Caenorhabditis elegans Pre-mRNA-splicing factor 8 homolog (prp-8) [P34369]

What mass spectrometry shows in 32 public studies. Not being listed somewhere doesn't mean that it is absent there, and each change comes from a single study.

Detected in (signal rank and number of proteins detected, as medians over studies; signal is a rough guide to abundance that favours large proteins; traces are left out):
- young adult — #300 of 4900 (3 studies, 170 to 470)
- gonad — #260 of 2500 (1 study)
- embryo — #330 of 1900 (1 study)
- larva — #500 of 3300 (1 study)
- whole animal — #630 of 4700 (4 studies, 470 to 1100)
- dauer larva — #680 of 3100 (1 study)
- whole organism — #970 of 4100 (6 studies, 680 to 1600)
- L4 larva — #950 of 3800 (2 studies, 860 to 1000)
- whole body — #1200 of 5100 (9 studies, middle half 670 to 1300)
- gravid adult — #2000 of 3400 (1 study)

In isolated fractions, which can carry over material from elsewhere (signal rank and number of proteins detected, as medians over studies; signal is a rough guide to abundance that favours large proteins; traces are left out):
- whole animal, polysomes — #400 of 2900 (1 study)
- whole animal, insoluble fraction — #510 of 3900 (1 study)
- L4 larva, mitochondria — #790 of 5900 (1 study)
- whole-animal lysate, soluble fraction — #800 of 4000 (1 study)

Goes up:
- adult day 10 vs adult day 1 [single whole adult Caenorhabditis elegans worms]: 1.6× (n=10)
- day 6 vs day 0, wild type [insoluble protein aggregates from Caenorhabditis elegans]: 1.6× (n=3)
- added Hsp16.2 vs no added chaperone [insoluble fraction of lysate from non-synchronized hsp-17 deletion Caenorhabditis elegans heated at 37 °C]: 4.1× (n=4)
- added Sip1 vs no added chaperone [insoluble fraction of lysate from non-synchronized hsp-17 deletion Caenorhabditis elegans heated at 37 °C]: 2.4× (n=4)

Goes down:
- day 5 vs day 1 of adulthood, wild type [whole adult C. elegans worms]: 1.5× (n=4)
- daf-2(e1370) vs wild type, both at day 15 of adulthood [whole adult C. elegans worms]: 2× (n=4)

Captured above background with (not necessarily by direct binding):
- anti-Lys48-linked polyubiquitin IP vs anti-FLAG control IP [immunoprecipitates from wild-type Caenorhabditis elegans at day 5 of adulthood]: 5.2× (n=3)
- GFP-SNA-1 anti-GFP pull-down vs control beads [immunoprecipitates from embryonic extract of Caenorhabditis elegans expressing GFP-tagged SNA-1]: quantified only in SNA-1 pull-down (n=3)
- SNA-2::GFP pull-down vs control beads [anti-GFP pull-downs from embryo extracts of C. elegans expressing SNA-2::GFP]: quantified only in SNA-2 GFP IP (n=4)
- SNA-2::GFP pull-down vs control beads, DMSO-treated embryos [anti-GFP pull-downs from embryo extracts of C. elegans expressing SNA-2::GFP and auxin-degron-tagged SNA-3]: quantified only in DMSO GFP IP (n=3)
- SNA-2::GFP pull-down vs control beads, 5-Ph-IAA-AM-treated embryos [anti-GFP pull-downs from embryo extracts of C. elegans expressing SNA-2::GFP and auxin-degron-tagged SNA-3]: quantified only in auxin GFP IP (n=3)
- GFP-CMTR-1 pull-down vs control beads [anti-GFP nanobody pull-downs from embryo extracts of C. elegans expressing GFP-3xFLAG-CMTR-1]: 170× (n=4)

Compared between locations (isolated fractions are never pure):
- gonad vs intestine, single-worm tissue [Caenorhabditis elegans]: 37× higher (n=6)
- gonad vs intestine, tissue pooled from five worms [Caenorhabditis elegans]: 4.5× higher (n=4)